Aedes aegypti 110681470 H15 domain-containing protein [Q16NP1]

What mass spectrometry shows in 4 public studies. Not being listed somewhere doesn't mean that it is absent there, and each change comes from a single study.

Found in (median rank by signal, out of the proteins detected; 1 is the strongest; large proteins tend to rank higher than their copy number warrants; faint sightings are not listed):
- larva: #380 of 860 (1 study)
- Aag-2 cells (Aedes aegypti with Chikungunya virus): #540 of 1300 (1 study)
- Aag-2 cells: #720 of 1400 (1 study)
- midgut: #1400 of 2900 (1 study)
- testis (Aedes aegypti with Wolbachia pipientis): #1600 of 2400 (1 study)